Glycine dehydrogenase (decarboxylating) (gcvP), Streptomyces coelicolor

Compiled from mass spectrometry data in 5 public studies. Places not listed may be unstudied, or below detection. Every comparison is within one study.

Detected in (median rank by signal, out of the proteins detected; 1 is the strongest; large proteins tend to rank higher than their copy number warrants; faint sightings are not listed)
- cultured cells: no. 470 of 1900 (4 studies, 100 to 800)

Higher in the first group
- M1152 vs M145 at 33 h after inoculation [mycelium of Streptomyces coelicolor M1152 from batch fermentations vs mycelium of Streptomyces coelicolor M145 from batch fermentations]: 1.9× (n=3)

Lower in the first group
- tetracycline (0.25 µg/ml, 2 h) vs untreated, in wild type [70S ribosome fractions from wild-type Streptomyces coelicolor A3(2) cells]: 2.3× (n=4)
- wblC deletion vs wild type, both treated with tetracycline [70S ribosome fractions from Streptomyces coelicolor A3(2) wblC deletion mutant cells vs 70S ribosome fractions from wild-type Streptomyces coelicolor A3(2) cells]: 3.3× (n=4)